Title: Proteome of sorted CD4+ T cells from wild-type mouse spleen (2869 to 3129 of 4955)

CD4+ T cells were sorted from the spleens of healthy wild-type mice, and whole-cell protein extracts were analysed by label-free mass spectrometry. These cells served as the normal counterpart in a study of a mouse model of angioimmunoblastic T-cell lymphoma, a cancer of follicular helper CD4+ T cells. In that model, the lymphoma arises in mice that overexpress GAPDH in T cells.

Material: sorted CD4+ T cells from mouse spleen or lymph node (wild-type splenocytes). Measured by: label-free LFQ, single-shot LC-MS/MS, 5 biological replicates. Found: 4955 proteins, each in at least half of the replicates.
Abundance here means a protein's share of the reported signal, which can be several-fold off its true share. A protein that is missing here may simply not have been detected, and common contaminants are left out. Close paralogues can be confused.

2869. Chdh – Choline dehydrogenase, mitochondrial — 17 ppm
2870. Heatr5b – HEAT repeat-containing protein 5B — 17 ppm
2871. Ric8a – Chaperone Ric-8A — 17 ppm
2872. Rfk – Riboflavin kinase — 17 ppm
2873. Txndc9 – Thioredoxin domain-containing protein 9 — 17 ppm
2874. Znf148 – Zinc finger protein 148 — 17 ppm
2875. Runx3 – Runt-related transcription factor 3 — 17 ppm
2876. Eci2 – Enoyl-CoA delta isomerase 2 — 17 ppm
2877. Med23 – Mediator of RNA polymerase II transcription subunit 23 — 17 ppm
2878. Lrrc40 – Leucine-rich repeat-containing protein 40 — 17 ppm
2879. Klhl6 – Kelch-like protein 6 — 17 ppm
2880. Mak16 – Protein MAK16 homolog — 17 ppm
2881. Vapb – Vesicle-associated membrane protein-associated protein B — 17 ppm
2882. Akap8l – A-kinase anchor protein 8-like — 17 ppm
2883. Rras2 – Ras-related protein R-Ras2 — 17 ppm
2884. Mrps28 – Small ribosomal subunit protein bS1m — 17 ppm
2885. Bysl – Bystin — 17 ppm
2886. Tgm2 – Protein-glutamine gamma-glutamyltransferase 2 — 17 ppm
2887. Hat1 – Histone acetyltransferase type B catalytic subunit — 17 ppm
2888. Fto – Alpha-ketoglutarate-dependent dioxygenase FTO — 17 ppm
2889. Recql – ATP-dependent DNA helicase Q1 — 17 ppm
2890. Rbis – Ribosomal biogenesis factor — 17 ppm
2891. Ifit1 – Antiviral innate immune response effector IFIT1 — 17 ppm
2892. Slc25a13 – Electrogenic aspartate/glutamate antiporter SLC25A13, mitochondrial — 17 ppm
2893. Commd2 – COMM domain-containing protein 2 — 17 ppm, found in 4 of 5
2894. Igkv4-55 – Ig kappa chain V-VI region NQ2-6.1 — 17 ppm, found in 4 of 5
2895. Sec61b – Protein transport protein Sec61 subunit beta — 17 ppm
2896. Ndufa11 – NADH dehydrogenase [ubiquinone] 1 alpha subcomplex subunit 11 — 17 ppm
2897. Pelo – Protein pelota homolog — 17 ppm
2898. Ehmt1 – Histone-lysine N-methyltransferase EHMT1 — 17 ppm
2899. Usp10 – Ubiquitin carboxyl-terminal hydrolase 10 — 17 ppm, found in 4 of 5
2900. Limd1 – LIM domain-containing protein 1 — 17 ppm
2901. Ppp1r21 – Protein phosphatase 1 regulatory subunit 21 — 17 ppm
2902. Rap2c – Ras-related protein Rap-2c — 17 ppm
2903. Pik3c3 – Phosphatidylinositol 3-kinase catalytic subunit type 3 — 17 ppm, found in 3 of 5
2904. Suz12 – Polycomb protein Suz12 — 17 ppm
2905. Nifk – MKI67 FHA domain-interacting nucleolar phosphoprotein — 17 ppm
2906. Ppm1a – Protein phosphatase 1A — 17 ppm
2907. Itgb1 – Integrin beta-1 — 17 ppm
2908. Rpap1 – RNA polymerase II-associated protein 1 — 17 ppm
2909. Sbf1 – Myotubularin-related protein 5 — 17 ppm
2910. Sdcbp – Syntenin-1 — 17 ppm
2911. Bptf – Bromodomain PHD finger transcription factor — 17 ppm
2912. Mettl16 – RNA N(6)-adenosine-methyltransferase METTL16 — 17 ppm
2913. Exoc1 – Exocyst complex component 1 — 17 ppm
2914. Wdr91 – WD repeat-containing protein 91 — 17 ppm
2915. Akr1e2 – 1,5-anhydro-D-fructose reductase — 17 ppm
2916. Vsir – V-type immunoglobulin domain-containing suppressor of T-cell activation — 17 ppm
2917. Ints8 – Integrator complex subunit 8 — 16 ppm
2918. Mrpl45 – Large ribosomal subunit protein mL45 — 16 ppm
2919. Znf593 – Zinc finger protein 593 — 16 ppm
2920. Pola2 – DNA polymerase alpha subunit B — 16 ppm
2921. Nelfcd – Negative elongation factor D — 16 ppm
2922. Dpm3 – Dolichol-phosphate mannosyltransferase subunit 3 — 16 ppm
2923. Mrpl39 – Large ribosomal subunit protein mL39 — 16 ppm
2924. Camk1d – Calcium/calmodulin-dependent protein kinase type 1D — 16 ppm
2925. Utp23 – rRNA-processing protein UTP23 homolog — 16 ppm
2926. Sars2 – Serine--tRNA ligase, mitochondrial — 16 ppm
2927. Brox – BRO1 domain-containing protein BROX — 16 ppm
2928. Papss1 – Bifunctional 3'-phosphoadenosine 5'-phosphosulfate synthase 1 — 16 ppm
2929. Daxx – Death domain-associated protein 6 — 16 ppm
2930. Cd99 – CD99 antigen — 16 ppm
2931. Stxbp3 – Syntaxin-binding protein 3 — 16 ppm
2932. Utp14a – U3 small nucleolar RNA-associated protein 14 homolog A — 16 ppm
2933. Taf9 – Transcription initiation factor TFIID subunit 9 — 16 ppm
2934. Dimt1 – Dimethyladenosine transferase — 16 ppm
2935. Prmt3 – Protein arginine N-methyltransferase 3 — 16 ppm
2936. Ncaph – Condensin complex subunit 2 — 16 ppm
2937. Otulin – Ubiquitin thioesterase otulin — 16 ppm
2938. Cyb5b – Cytochrome b5 type B — 16 ppm
2939. Angel2 – Protein angel homolog 2 — 16 ppm
2940. Aldh3a2 – Aldehyde dehydrogenase family 3 member A2 — 16 ppm
2941. Chd1l – Chromodomain-helicase-DNA-binding protein 1-like — 16 ppm
2942. Mau2 – MAU2 chromatid cohesion factor homolog — 16 ppm
2943. Kri1 – Protein KRI1 homolog — 16 ppm
2944. Exoc3 – Exocyst complex component 3 — 16 ppm
2945. Mphosph6 – M-phase phosphoprotein 6 — 16 ppm, found in 4 of 5
2946. Adh1 – Alcohol dehydrogenase 1 — 16 ppm, found in 4 of 5
2947. Pum2 – Pumilio homolog 2 — 16 ppm
2948. Acp5 – Tartrate-resistant acid phosphatase type 5 — 16 ppm
2949. Trafd1 – TRAF-type zinc finger domain-containing protein 1 — 16 ppm
2950. Pithd1 – PITH domain-containing protein 1 — 16 ppm
2951. Cep250 – Centrosome-associated protein CEP250 — 16 ppm, found in 4 of 5
2952. Tmx4 – Thioredoxin-related transmembrane protein 4 — 16 ppm
2953. Bid – BH3-interacting domain death agonist — 16 ppm
2954. Mrps10 – Small ribosomal subunit protein uS10m — 16 ppm
2955. Sap30l – Histone deacetylase complex subunit SAP30L — 16 ppm
2956. Ube2g1 – Ubiquitin-conjugating enzyme E2 G1 — 16 ppm
2957. Pgrmc2 – Membrane-associated progesterone receptor component 2 — 16 ppm
2958. Faf2 – FAS-associated factor 2 — 16 ppm
2959. Mnat1 – CDK-activating kinase assembly factor MAT1 — 16 ppm
2960. Parg – Poly(ADP-ribose) glycohydrolase — 16 ppm
2961. Cdk4 – Cyclin-dependent kinase 4 — 16 ppm
2962. Zfp292 – Zinc finger protein 292 — 16 ppm
2963. Nol8 – Nucleolar protein 8 — 16 ppm
2964. Lig3 – DNA ligase 3 — 16 ppm
2965. Ranbp10 – Ran-binding protein 10 — 16 ppm
2966. Prpf39 – Pre-mRNA-processing factor 39 — 16 ppm
2967. Fah – Fumarylacetoacetase — 16 ppm, found in 4 of 5
2968. Bcl2 – Apoptosis regulator Bcl-2 — 16 ppm
2969. Dok2 – Docking protein 2 — 16 ppm
2970. Gabpb2 – GA-binding protein subunit beta-2 — 16 ppm
2971. Tle5 – TLE family member 5 — 16 ppm
2972. Prrc2a – Protein PRRC2A — 16 ppm
2973. Tspo – Translocator protein — 16 ppm
2974. Snx18 – Sorting nexin-18 — 16 ppm
2975. Lsg1 – Large subunit GTPase 1 homolog — 16 ppm
2976. Prkar2b – cAMP-dependent protein kinase type II-beta regulatory subunit — 15 ppm
2977. Actr5 – Actin-related protein 5 — 15 ppm
2978. Mrpl50 – Large ribosomal subunit protein mL50 — 15 ppm
2979. Atf7 – Cyclic AMP-dependent transcription factor ATF-7 — 15 ppm
2980. Mtmr6 – Phosphatidylinositol-3,5-bisphosphate 3-phosphatase MTMR6 — 15 ppm, found in 4 of 5
2981. Sp140 – Sp140 nuclear body protein — 15 ppm
2982. Nol10 – Nucleolar protein 10 — 15 ppm
2983. Uck1 – Uridine-cytidine kinase 1 — 15 ppm
2984. Gpatch8 – G patch domain-containing protein 8 — 15 ppm
2985. Dus3l – tRNA-dihydrouridine(47) synthase [NAD(P)(+)]-like — 15 ppm
2986. Ighg2c – Ig gamma-2A chain C region secreted form — 15 ppm
2987. Naa25 – N-alpha-acetyltransferase 25, NatB auxiliary subunit — 15 ppm
2988. Dlgap4 – Disks large-associated protein 4 — 15 ppm
2989. Strip1 – Striatin-interacting protein 1 — 15 ppm
2990. Carhsp1 – Calcium-regulated heat stable protein 1 — 15 ppm
2991. Scaf4 – SR-related and CTD-associated factor 4 — 15 ppm
2992. Reep5 – Receptor expression-enhancing protein — 15 ppm
2993. Hectd1 – E3 ubiquitin-protein ligase HECTD1 — 15 ppm
2994. Vps35l – VPS35 endosomal protein-sorting factor-like — 15 ppm
2995. Mrps30 – Large ribosomal subunit protein mL65 — 15 ppm, found in 4 of 5
2996. Phip – PH-interacting protein — 15 ppm
2997. Rpf2 – Ribosome production factor 2 homolog — 15 ppm
2998. Timm8b – Mitochondrial import inner membrane translocase subunit Tim8 B — 15 ppm
2999. Dda1 – DET1- and DDB1-associated protein 1 — 15 ppm
3000. Ncf2 – Neutrophil cytosol factor 2 — 15 ppm
3001. Pcid2 – PCI domain-containing protein 2 — 15 ppm
3002. Dctn4 – Dynactin subunit 4 — 15 ppm
3003. Myo1e – Unconventional myosin-Ie — 15 ppm, found in 4 of 5
3004. Chrac1 – Chromatin accessibility complex protein 1 — 15 ppm, found in 4 of 5
3005. Ighg2b – Immunoglobulin heavy constant gamma 2B — 15 ppm
3006. Scarb2 – Lysosome membrane protein 2 — 15 ppm
3007. Cdk2ap1/Cdk2ap2 – Cyclin-dependent kinase 2-associated protein 1 — 15 ppm, found in 4 of 5
3008. Wdr6 – tRNA (34-2'-O)-methyltransferase regulator WDR6 — 15 ppm
3009. Gtf3c5 – General transcription factor 3C polypeptide 5 — 15 ppm
3010. Emb – Embigin — 15 ppm
3011. Git1 – ARF GTPase-activating protein GIT1 — 15 ppm
3012. Trir – Telomerase RNA component interacting RNase — 15 ppm
3013. Hibadh – 3-hydroxyisobutyrate dehydrogenase, mitochondrial — 15 ppm
3014. Taf10 – Transcription initiation factor TFIID subunit 10 — 15 ppm, found in 4 of 5
3015. Acap2 – Arf-GAP with coiled-coil, ANK repeat and PH domain-containing protein 2 — 15 ppm, found in 4 of 5
3016. Rbck1 – RanBP-type and C3HC4-type zinc finger-containing protein 1 — 15 ppm, found in 4 of 5
3017. Txlna – Alpha-taxilin — 15 ppm
3018. Zbtb7b – Zinc finger and BTB domain-containing protein 7B — 15 ppm
3019. Med1 – Mediator of RNA polymerase II transcription subunit 1 — 15 ppm
3020. Amy2a5 – Pancreatic alpha-amylase 2a5 — 15 ppm
3021. Clk3 – Dual specificity protein kinase CLK3 — 15 ppm
3022. Evi2b – Protein EVI2B — 15 ppm
3023. Creg1 – Protein CREG1 — 15 ppm
3024. Itga4 – Integrin alpha-4 — 15 ppm, found in 4 of 5
3025. Rabgap1l – Rab GTPase-activating protein 1-like — 15 ppm, found in 4 of 5
3026. Sp3 – Transcription factor Sp3 — 15 ppm
3027. Cstf2t – Cleavage stimulation factor subunit 2 tau variant — 15 ppm
3028. Srpra – Signal recognition particle receptor subunit alpha — 15 ppm
3029. Gng5 – Guanine nucleotide-binding protein G(I)/G(S)/G(O) subunit gamma-5 — 15 ppm
3030. Utp4 – U3 small nucleolar RNA-associated protein 4 homolog — 15 ppm
3031. Mthfsl – 5-formyltetrahydrofolate cyclo-ligase — 15 ppm
3032. Cdkn2aipnl – CDKN2AIP N-terminal-like protein — 15 ppm
3033. Polr1a – DNA-directed RNA polymerase I subunit RPA1 — 15 ppm, found in 4 of 5
3034. Izumo1r – Sperm-egg fusion protein Juno — 15 ppm
3035. Atp6v1d – V-type proton ATPase subunit D — 15 ppm, found in 4 of 5
3036. Mrpl28 – Large ribosomal subunit protein bL28m — 15 ppm
3037. Dctn5 – Dynactin subunit 5 — 15 ppm
3038. Mrpl15 – Large ribosomal subunit protein uL15m — 15 ppm
3039. Casc3 – Protein CASC3 — 15 ppm
3040. Mrpl44 – Large ribosomal subunit protein mL44 — 15 ppm, found in 4 of 5
3041. Cds2 – Phosphatidate cytidylyltransferase 2 — 15 ppm
3042. Sde2 – Splicing regulator SDE2 — 15 ppm
3043. Dnajc10 – DnaJ homolog subfamily C member 10 — 14 ppm
3044. Cmc2 – COX assembly mitochondrial protein 2 homolog — 14 ppm
3045. Ddx20 – Probable ATP-dependent RNA helicase DDX20 — 14 ppm
3046. Eif4e3 – Eukaryotic translation initiation factor 4E type 3 — 14 ppm
3047. Scrn2 – Secernin-2 — 14 ppm
3048. Commd10 – COMM domain-containing protein 10 — 14 ppm
3049. Aldh6a1 – Methylmalonate-semialdehyde/malonate-semialdehyde dehydrogenase [acylating], mitochondrial — 14 ppm
3050. Hk3 – Hexokinase-3 — 14 ppm
3051. Phf1 – PHD finger protein 1 — 14 ppm
3052. Plcb2 – 1-phosphatidylinositol 4,5-bisphosphate phosphodiesterase beta-2 — 14 ppm
3053. Tmed3 – Transmembrane emp24 domain-containing protein 3 — 14 ppm
3054. Llph – Protein LLP homolog — 14 ppm
3055. Lin7c – Protein lin-7 homolog C — 14 ppm, found in 4 of 5
3056. Trmt1l – tRNA (guanine(27)-N(2))-dimethyltransferase — 14 ppm
3057. Hip1r – Huntingtin-interacting protein 1-related protein — 14 ppm
3058. Utp20 – Small subunit processome component 20 homolog — 14 ppm
3059. Acsl5 – Long-chain-fatty-acid--CoA ligase 5 — 14 ppm
3060. Impa2 – Inositol monophosphatase 2 — 14 ppm, found in 4 of 5
3061. Eml3 – Echinoderm microtubule-associated protein-like 3 — 14 ppm
3062. Dennd2d – DENN domain-containing protein 2D — 14 ppm
3063. Mtmr1 – Phosphatidylinositol-3-phosphate phosphatase MTMR1 — 14 ppm
3064. Bub1b – Mitotic checkpoint serine/threonine-protein kinase BUB1 beta — 14 ppm, found in 3 of 5
3065. Plekho2 – Pleckstrin homology domain-containing family O member 2 — 14 ppm
3066. Gabpb1 – GA-binding protein subunit beta-1 — 14 ppm
3067. Cyth1 – Cytohesin-1 — 14 ppm
3068. Zfp362 – Zinc finger protein 362 — 14 ppm
3069. Ago1 – Protein argonaute-1 — 14 ppm
3070. Get4 – Golgi to ER traffic protein 4 homolog — 14 ppm
3071. Ptgr1 – Prostaglandin reductase 1 — 14 ppm
3072. Polr2m – Polymerase (RNA) II (DNA directed) polypeptide M — 14 ppm, found in 4 of 5
3073. Ly75 – Lymphocyte antigen 75 — 14 ppm
3074. Igkv6-15 – Immunoglobulin kappa variable 6-15 — 14 ppm, found in 3 of 5
3075. Hsd11b1 – 11-beta-hydroxysteroid dehydrogenase 1 — 14 ppm
3076. Ciao2b – Cytosolic iron-sulfur assembly component 2B — 14 ppm
3077. Ncoa3 – Nuclear receptor coactivator 3 — 14 ppm
3078. Ints6 – Integrator complex subunit 6 — 14 ppm
3079. Polr2l – DNA-directed RNA polymerases I, II, and III subunit RPABC5 — 14 ppm
3080. Cops7a – COP9 signalosome complex subunit 7a — 14 ppm
3081. Pip4k2b – Phosphatidylinositol 5-phosphate 4-kinase type-2 beta — 14 ppm
3082. Armc1 – Armadillo repeat-containing protein 1 — 14 ppm
3083. Pop1 – Processing of precursor 1, ribonuclease P/MRP family, (S. cerevisiae) — 14 ppm
3084. Ehmt2 – Histone-lysine N-methyltransferase EHMT2 — 14 ppm
3085. Hus1 – Checkpoint protein HUS1 — 14 ppm, found in 4 of 5
3086. Mecr – Enoyl-[acyl-carrier-protein] reductase, mitochondrial — 14 ppm
3087. Selenoo – Protein adenylyltransferase SelO, mitochondrial — 14 ppm
3088. Tdp1 – Tyrosyl-DNA phosphodiesterase 1 — 14 ppm
3089. Irf9 – Interferon regulatory factor 9 — 14 ppm
3090. Tut1 – Speckle targeted PIP5K1A-regulated poly(A) polymerase — 14 ppm
3091. Nacc1 – Nucleus accumbens-associated protein 1 — 14 ppm
3092. Dctn6 – Dynactin subunit 6 — 14 ppm, found in 4 of 5
3093. Nsmce4a – Non-structural maintenance of chromosomes element 4 — 14 ppm, found in 4 of 5
3094. Taf5l – TAF5-like RNA polymerase II p300/CBP-associated factor-associated factor 65 kDa subunit 5L — 14 ppm
3095. Rin3 – Ras and Rab interactor 3 — 14 ppm
3096. Trmt6 – tRNA (adenine(58)-N(1))-methyltransferase non-catalytic subunit TRM6 — 14 ppm
3097. Ndufb11 – NADH dehydrogenase [ubiquinone] 1 beta subcomplex subunit 11, mitochondrial — 14 ppm
3098. Dhx16 – Pre-mRNA-splicing factor ATP-dependent RNA helicase DHX16 — 14 ppm
3099. Cyfip1 – Cytoplasmic FMR1-interacting protein 1 — 14 ppm
3100. Tom1 – Target of Myb1 membrane trafficking protein — 14 ppm
3101. Nsmce1 – Non-structural maintenance of chromosomes element 1 homolog — 14 ppm
3102. Nrm – Nurim — 14 ppm
3103. Bcl7b – B-cell CLL/lymphoma 7 protein family member B — 14 ppm
3104. Mrps27 – Small ribosomal subunit protein mS27 — 14 ppm
3105. Inhba – Inhibin beta A chain — 14 ppm
3106. Clasp2 – CLIP-associating protein 2 — 14 ppm
3107. Zfand6 – AN1-type zinc finger protein 6 — 14 ppm
3108. Klf13 – Krueppel-like factor 13 — 14 ppm
3109. Med14 – Mediator of RNA polymerase II transcription subunit 14 — 14 ppm
3110. Pitpnb – Phosphatidylinositol transfer protein beta isoform — 13 ppm
3111. Dhx8 – ATP-dependent RNA helicase DHX8 — 13 ppm
3112. Rnf126 – E3 ubiquitin-protein ligase RNF126 — 13 ppm
3113. Ube2v2 – Ubiquitin-conjugating enzyme E2 variant 2 — 13 ppm
3114. Ubl7 – Ubiquitin-like protein 7 — 13 ppm
3115. Utp3 – Something about silencing protein 10 — 13 ppm
3116. Pphln1 – Periphilin-1 — 13 ppm
3117. Map4k4 – Mitogen-activated protein kinase kinase kinase kinase 4 — 13 ppm
3118. Serhl – Serine hydrolase-like protein — 13 ppm, found in 4 of 5
3119. Pygl – Glycogen phosphorylase, liver form — 13 ppm, found in 4 of 5
3120. Rbbp9 – Serine hydrolase RBBP9 — 13 ppm
3121. Mrps2 – Small ribosomal subunit protein uS2m — 13 ppm
3122. Ntpcr – Cancer-related nucleoside-triphosphatase homolog — 13 ppm
3123. Nubp1 – Cytosolic Fe-S cluster assembly factor NUBP1 — 13 ppm, found in 4 of 5
3124. Serf2/Serf1 – Small EDRK-rich factor 2 — 13 ppm
3125. Smad4 – Mothers against decapentaplegic homolog 4 — 13 ppm
3126. Pih1d1 – PIH1 domain-containing protein 1 — 13 ppm
3127. Slu7 – Pre-mRNA-splicing factor SLU7 — 13 ppm
3128. Wdr37 – WD repeat-containing protein 37 — 13 ppm
3129. Mtmr9 – Myotubularin-related protein 9 — 13 ppm